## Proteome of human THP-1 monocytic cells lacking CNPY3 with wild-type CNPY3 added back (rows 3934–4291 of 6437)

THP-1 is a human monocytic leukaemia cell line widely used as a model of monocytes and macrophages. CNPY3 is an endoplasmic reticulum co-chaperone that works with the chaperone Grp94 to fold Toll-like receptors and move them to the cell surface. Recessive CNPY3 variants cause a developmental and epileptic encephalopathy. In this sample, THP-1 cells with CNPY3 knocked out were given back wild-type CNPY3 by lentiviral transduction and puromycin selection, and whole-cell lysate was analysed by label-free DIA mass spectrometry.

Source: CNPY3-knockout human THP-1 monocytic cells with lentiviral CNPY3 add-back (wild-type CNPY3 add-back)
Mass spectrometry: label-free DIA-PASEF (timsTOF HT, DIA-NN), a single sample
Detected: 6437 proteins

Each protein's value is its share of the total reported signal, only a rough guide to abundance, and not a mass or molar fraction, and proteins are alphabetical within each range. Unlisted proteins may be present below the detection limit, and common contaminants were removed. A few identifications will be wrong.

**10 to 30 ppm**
ABI2 [Q9NYB9]
ABR [Q12979]
ABT1 [Q9ULW3]
ACAD8 [Q9UKU7]
ADD3 [Q9UEY8]
ADGRE2 [Q9UHX3]
AEBP2 [Q6ZN18]
AFG1L [Q8WV93]
AGAP3 [Q96P47]
AGO1 [Q9UL18]
AKAP9 [Q99996]
ALG1 [Q9BT22]
ALKBH5 [Q6P6C2]
ANAPC16 [Q96DE5]
ANAPC5 [Q9UJX4]
ANKMY2 [Q8IV38]
ANKRD27 [Q96NW4]
ANKRD44 [Q8N8A2]
ARHGAP18 [Q8N392]
ARHGAP27 [Q6ZUM4]
ARHGAP30 [Q7Z6I6]
ARID4B [Q4LE39]
ARL14EP [Q8N8R7]
ARL6IP6 [Q8N6S5]
ASCC1 [Q8N9N2]
ASF1B [Q9NVP2]
ATE1 [O95260]
ATG9A [Q7Z3C6]
ATM [Q13315]
ATP6AP1 [Q15904]
ATXN3 [P54252]
ATXN7L3B [Q96GX2]
BACC1 [Q8IXM2]
BAG4 [O95429]
BAG5 [Q9UL15]
BARD1 [Q99728]
BAZ2A [Q9UIF9]
BEND3 [Q5T5X7]
BICD2 [Q8TD16]
BLTP3A [Q6BDS2]
BRCC3 [P46736]
BRD9 [Q9H8M2]
BTBD2 [Q9BX70]
C1D [Q13901]
C1orf52 [Q8N6N3]
C5orf22 [Q49AR2]
CARD9 [Q9H257]
CASP4 [P49662]
CC2D1A [Q6P1N0]
CC2D1B [Q5T0F9]
CCZ1B/CCZ1 [P86790]
CD300A [Q9UGN4]
CD37 [P11049]
CD55 [P08174]
CDC34 [P49427]
CDC42BPB [Q9Y5S2]
CDC45 [O75419]
CDCA8 [Q53HL2]
CDK2AP1 [O14519]
CDYL [Q9Y232]
CEP76 [Q8TAP6]
CETN2 [P41208]
CGREF1 [Q99674]
CHSY1 [Q86X52]
CHTF18 [Q8WVB6]
CLASRP [Q8N2M8]
CNK3/IPCEF1/IPCEF1 [G9CGD6]
CNOT4 [O95628]
COA7 [Q96BR5]
COG4 [Q9H9E3]
COL9A2 [Q14055]
COMMD4 [Q9H0A8]
COMMD5 [Q9GZQ3]
COMMD8 [Q9NX08]
COPS7A [Q9UBW8]
COQ3 [Q9NZJ6]
COQ5 [Q5HYK3]
COQ7 [Q99807]
CRYZL1 [O95825]
CSNK1D [P48730]
CUL4B [Q13620]
CXXC1 [Q9P0U4]
CYP2S1 [Q96SQ9]
DCAF11 [Q8TEB1]
DCTN4 [Q9UJW0]
DDX31 [Q9H8H2]
DDX59 [Q5T1V6]
DENND10 [Q8TCE6]
DFFA [O00273]
DGKZ [Q13574]
DLG1 [Q12959]
DMAP1 [Q9NPF5]
DOP1B [Q9Y3R5]
DPCD [Q9BVM2]
DPH2 [Q9BQC3]
DPH5 [Q9H2P9]
ECSIT [Q9BQ95]
EDEM3 [Q9BZQ6]
EEF2K [O00418]
EGFL7 [Q9UHF1]
EIF2B2 [P49770]
ELL [P55199]
ELOA [Q14241]
ELP2 [Q6IA86]
EOGT [Q5NDL2]
EPB41 [P11171]
EPN1 [Q9Y6I3]
ERGIC1 [Q969X5]
ERVK3-1 [B3KNS4]
EXOC8 [Q8IYI6]
FAM91A1 [Q658Y4]
FBXL12 [Q9NXK8]
FBXL20 [Q96IG2]
FBXO7 [Q9Y3I1]
FCGR2A [P12318]
FCGRT [P55899]
FDXR [P22570]
FGD3 [Q5JSP0]
FIBP [O43427]
FKBP9 [O95302]
FLYWCH2 [Q96CP2]
FOCAD [Q5VW36]
FOXK2 [Q01167]
FRMPD3 [Q5JV73]
FXR2 [P51116]
FYTTD1 [Q96QD9]
GALNT7 [Q86SF2]
GGA1 [Q9UJY5]
GLCCI1 [Q86VQ1]
GLE1 [Q53GS7]
GNL3L [Q9NVN8]
GNPAT [O15228]
GNPNAT1 [Q96EK6]
GOLGB1 [Q14789]
GOPC [Q9HD26]
GPC4 [O75487]
GPN1 [Q9HCN4]
GPS2 [Q13227]
GPSM3 [Q9Y4H4]
GSTM2 [P28161]
GTF2E1 [P29083]
GTPBP10 [A4D1E9]
HACD3 [Q9P035]
HDAC4 [P56524]
HDAC6 [Q9UBN7]
HINT3 [Q9NQE9]
HMBS [P08397]
HMGCL [P35914]
IFT25 [Q9Y547]
ING5 [Q8WYH8]
INPP1 [P49441]
INPP4A [Q96PE3]
INSR [P06213]
INTS10 [Q9NVR2]
INTS7 [Q9NVH2]
IRF2 [P14316]
KATNA1 [O75449]
KDM2A [Q9Y2K7]
KDM3A [Q9Y4C1]
KDM5A [P29375]
KIF13B [Q9NQT8]
KLHL22 [Q53GT1]
KNOP1 [Q1ED39]
KNTC1 [P50748]
L3MBTL2 [Q969R5]
LETMD1 [Q6P1Q0]
LIG4 [P49917]
LILRA2 [Q8N149]
LRIF1 [Q5T3J3]
LRRFIP2 [Q9Y608]
LSP1 [P33241]
LTN1 [O94822]
LYRM2 [Q9NU23]
LYST [Q99698]
MAD2L2 [Q9UI95]
MAP2K3 [P46734]
MAP7D1 [Q3KQU3]
MEA1 [Q16626]
MED17 [Q9NVC6]
MED8 [Q96G25]
MFF [Q9GZY8]
MGA [Q8IWI9]
MICOS13 [Q5XKP0]
MICU1 [Q9BPX6]
MICU2 [Q8IYU8]
MIS12 [Q9H081]
MLF2 [Q15773]
MRPL18 [Q9H0U6]
MRPL2 [Q5T653]
MRPL28 [Q13084]
MRPL51 [Q4U2R6]
MRPS12 [O15235]
MTO1 [Q9Y2Z2]
MTRR [Q9UBK8]
MYB [P10242]
MYD88 [Q99836]
MZT2A [Q6P582]
NBAS [A2RRP1]
NBEAL2 [Q6ZNJ1]
NDC80 [O14777]
NDUFAF7 [Q7L592]
NEDD4 [P46934]
NEK7 [Q8TDX7]
NFYA [P23511]
NKTR [P30414]
NOA1 [Q8NC60]
NOL8 [Q76FK4]
NRBF2 [Q96F24]
NRDE2 [Q9H7Z3]
NRROS [Q86YC3]
NSMAF [Q92636]
NSRP1 [Q9H0G5]
NT5DC3 [Q86UY8]
OCLN [Q16625]
OGFOD1 [Q8N543]
OSBPL1A [Q9BXW6]
OSTM1 [Q86WC4]
OXSM [Q9NWU1]
P2RX7 [Q99572]
PACC1 [Q9H813]
PALM [O75781]
PAN3 [Q58A45]
PAPOLG [Q9BWT3]
PAPSS1 [O43252]
PAPSS2 [O95340]
PBX2 [P40425]
PDCD2L [Q9BRP1]
PDK1 [Q15118]
PDLIM5 [Q96HC4]
PDP1 [Q9P0J1]
PELO [Q9BRX2]
PGGT1B [P53609]
PHC2 [Q8IXK0]
PIN4 [Q9Y237]
POGLUT1 [Q8NBL1]
POLR2I [P36954]
PON2 [Q15165]
PPP1R18 [Q6NYC8]
PPP2R1B [P30154]
PPP6R2 [O75170]
PREPL [Q4J6C6]
PRKCB [P05771]
PRPSAP1 [Q14558]
PTGFRN [Q9P2B2]
PTPN2 [P17706]
PVR [P15151]
PYROXD1 [Q8WU10]
QRSL1 [Q9H0R6]
QTRT2 [Q9H974]
R3HDM1 [Q15032]
RAB9A [P51151]
RALGAPB [Q86X10]
RBBP6 [Q7Z6E9]
RBKS [Q9H477]
RBM4 [Q9BWF3]
RBMX2 [Q9Y388]
RBMXL1 [Q96E39]
REL [Q04864]
RGN [Q15493]
RIOK1 [Q9BRS2]
RNF113A [O15541]
ROCK1 [Q13464]
RPP14 [O95059]
RPP38 [P78345]
RPUSD2 [Q8IZ73]
RSF1 [Q96T23]
RTN2 [O75298]
SDF2 [Q99470]
SEC24B [O95487]
SELPLG [Q14242]
SENP3 [Q9H4L4]
SEPHS2 [Q99611]
SHPK [Q9UHJ6]
SIRT2 [Q8IXJ6]
SLC25A22 [Q9H936]
SLC2A3 [P11169]
SLC43A3 [Q8NBI5]
SLC4A7 [Q9Y6M7]
SMAD2 [Q15796]
SMARCC2 [Q8TAQ2]
SPRYD7 [Q5W111]
SPTLC2 [O15270]
SRR [Q9GZT4]
STX16 [O14662]
SYNE3 [Q6ZMZ3]
SYNJ2BP [P57105]
TACC3 [Q9Y6A5]
TAF4 [O00268]
TAF7 [Q15545]
TAOK1 [Q7L7X3]
TAPBPL [Q9BX59]
TARBP1 [Q13395]
TASOR [Q9UK61]
TBC1D2B [Q9UPU7]
TCIRG1 [Q13488]
TDP2 [O95551]
TFB2M [Q9H5Q4]
TIMM17B [O60830]
TJAP1 [Q5JTD0]
TMEM106B [Q9NUM4]
TMEM128 [Q5BJH2]
TMEM131 [Q92545]
TMEM177 [Q53S58]
TMX2 [Q9Y320]
TOM1 [O60784]
TOR2A [Q5JU69]
TOX4 [O94842]
TRAPPC1 [Q9Y5R8]
TRAPPC11 [Q7Z392]
TRAPPC12 [Q8WVT3]
TRAPPC2L [Q9UL33]
TRAPPC8 [Q9Y2L5]
TRIB3 [Q96RU7]
TRIM65 [Q6PJ69]
TRIM71 [Q2Q1W2]
TRMT11 [Q7Z4G4]
TRMT6 [Q9UJA5]
TSC22D4 [Q9Y3Q8]
TSEN54 [Q7Z6J9]
TWF1 [Q12792]
TYK2 [P29597]
TYROBP [O43914]
UBE3C [Q15386]
UBE4B [O95155]
UNC93B1 [Q9H1C4]
UNK [Q9C0B0]
USP13 [Q92995]
USP16 [Q9Y5T5]
USP32 [Q8NFA0]
USP34 [Q70CQ2]
UTRN [P46939]
UVRAG [Q9P2Y5]
UXT [Q9UBK9]
VCPIP1 [Q96JH7]
VPS33B [Q9H267]
VPS35L [Q7Z3J2]
VPS39 [Q96JC1]
VPS52 [Q8N1B4]
VTI1A [Q96AJ9]
WASH3P/WASH2P [C4AMC7]
WBP4 [O75554]
WDR13 [Q9H1Z4]
WDR74 [Q6RFH5]
XPNPEP3 [Q9NQH7]
XRCC3 [O43542]
YEATS2 [Q9ULM3]
ZC3HC1 [Q86WB0]
ZCCHC4 [Q9H5U6]
ZIC2 [O95409]
ZMYM2 [Q9UBW7]
ZMYND8 [Q9ULU4]
ZNF146 [Q15072]
ZNF22 [P17026]
ZNF318 [Q5VUA4]
ZNF574 [Q6ZN55]
ZNF598 [Q86UK7]
ZNF687 [Q8N1G0]
ZNHIT3 [Q15649]